**SARS-CoV-2 spike RBD receptor capture on living African green monkey Vero E6 cells**

The receptor-binding domain (RBD) of the SARS-CoV-2 spike protein was used as bait. It was fused to a mouse Fc tag and labeled with a photo-activatable biotin probe. It was then bound to living Vero E6 kidney cells, crosslinked by UV and pulled down with streptavidin. Probe-labeled BSA was the control ligand.

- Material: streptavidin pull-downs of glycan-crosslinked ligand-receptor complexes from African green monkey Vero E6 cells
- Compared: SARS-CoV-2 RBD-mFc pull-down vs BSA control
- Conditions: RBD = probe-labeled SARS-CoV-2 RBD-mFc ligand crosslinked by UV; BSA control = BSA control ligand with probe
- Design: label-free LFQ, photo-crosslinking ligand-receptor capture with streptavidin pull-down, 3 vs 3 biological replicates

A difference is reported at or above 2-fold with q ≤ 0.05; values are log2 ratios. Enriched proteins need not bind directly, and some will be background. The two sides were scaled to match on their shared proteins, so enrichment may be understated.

Of 147 proteins compared, 1 was enriched.

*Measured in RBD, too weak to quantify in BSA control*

| gene | description | replicates detected |
| --- | --- | --- |
| ACE2 | Angiotensin-converting enzyme | 3/3 |

ACE2, the known entry receptor of SARS-CoV-2, is captured specifically with the RBD, and it is not detected with the BSA control.